**Polar metabolites in 12-day-old wild-type Arabidopsis thaliana Col-0 seedlings**

Whole wild-type Col-0 seedlings were harvested 12 days after germination, ground and extracted in aqueous methanol. A targeted set of amino acids, amines, phenolic conjugates and flavonol glycosides was then measured by hydrophilic-interaction liquid chromatography with positive-mode electrospray mass spectrometry. These plants serve as the reference for a mutant in the cytosolic acetyl-CoA carboxylase ACC1.

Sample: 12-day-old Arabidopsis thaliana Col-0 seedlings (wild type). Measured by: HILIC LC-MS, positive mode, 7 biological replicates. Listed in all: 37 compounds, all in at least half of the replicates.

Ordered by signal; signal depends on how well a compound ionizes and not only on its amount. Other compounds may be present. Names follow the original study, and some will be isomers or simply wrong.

| rank | compound |
| --- | --- |
| 1 | Choline |
| 2 | Arginine |
| 3 | Glutamine |
| 4 | Proline |
| 5 | Kaempferol glucoside rhamnoside |
| 6 | Quercetin glucoside rhamnoside |
| 7 | Glycerophosphocholine |
| 8 | p-Coumaroylagmatine |
| 9 | Leucine |
| 10 | Glutamic acid |
| 11 | Kaempferol rhamnoside rhamnoside |
| 12 | Kaempferol glucoside rhamnoside rhamnoside |
| 13 | Histidine |
| 14 | 4-Guanidinobutanoic acid |
| 15 | Valine |
| 16 | Serine |
| 17 | S-Methylmethionine |
| 18 | Asparagine |
| 19 | Tyramine |
| 20 | Aspartic acid |
| 21 | Isoleucine |
| 22 | GABA |
| 23 | Acetylagmatine |
| 24 | Ornithine |
| 25 | Isorhamnetin glucoside rhamnoside |
| 26 | Lysine |
| 27 | Phenylalanine |
| 28 | Feruloylagmatine |
| 29 | Kaempferol rhamnoside |
| 30 | Aminoadipic acid |
| 31 | Tryptophan |
| 32 | Quercetin |
| 33 | Methionine |
| 34 | Tyrosine |
| 35 | Citrulline |
| 36 | Anthranilic acid |
| 37 | N-Acetylornithine |

Choline gives by far the strongest signal, followed by arginine, glutamine and proline. Kaempferol and quercetin glycosides, the typical flavonols of Arabidopsis seedlings, also rank high, as do hydroxycinnamoyl agmatines such as p-coumaroylagmatine. Peak areas depend on how well each compound ionizes, so they show relative signal and not absolute amounts across different compounds.